Title: Haloferax volcanii DNA-directed RNA polymerase subunit A' (rpoA1) [HVO_0349]

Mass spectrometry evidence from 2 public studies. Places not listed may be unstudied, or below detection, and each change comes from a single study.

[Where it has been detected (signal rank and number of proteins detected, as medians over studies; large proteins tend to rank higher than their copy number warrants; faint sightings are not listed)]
cultured cells; rank 99 of 2200 (1 study)

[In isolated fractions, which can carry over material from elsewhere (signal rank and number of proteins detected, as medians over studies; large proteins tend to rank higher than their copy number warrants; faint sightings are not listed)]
cultured cells, soluble fraction; rank 160 of 2200 (1 study)
cultured cells, membranes; rank 340 of 2200 (1 study)